Title: Arabidopsis thaliana Protein WEAK CHLOROPLAST MOVEMENT UNDER BLUE LIGHT-like 3 (WEL3)

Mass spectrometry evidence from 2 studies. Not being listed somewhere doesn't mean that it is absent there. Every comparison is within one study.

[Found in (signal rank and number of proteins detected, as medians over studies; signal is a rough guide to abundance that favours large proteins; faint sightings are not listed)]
• whole plant — no. 6100 of 10000 (1 study)

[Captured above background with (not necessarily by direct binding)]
• TurboID-YFP-LTI6b pull-down vs no-bait background control, in Col-0 — streptavidin pull-downs from 5-day-old Arabidopsis thaliana whole seedlings — quantified only in Col-0 LTI6b bait (n=3)
• TurboID-YFP-LTI6b pull-down vs no-bait background control, in cesa3je5 — streptavidin pull-downs from 5-day-old Arabidopsis thaliana whole seedlings — quantified only in je5 LTI6b bait (n=3)
• TurboID-YFP-LTI6b pull-down vs untagged Col-0 background — streptavidin pull-downs from biotin-treated Col-0 seedlings expressing TurboID-YFP-LTI6b vs streptavidin pull-downs from biotin-treated Col-0 seedlings without TurboID construct — quantified only in LTI6b in Col-0 (n=3)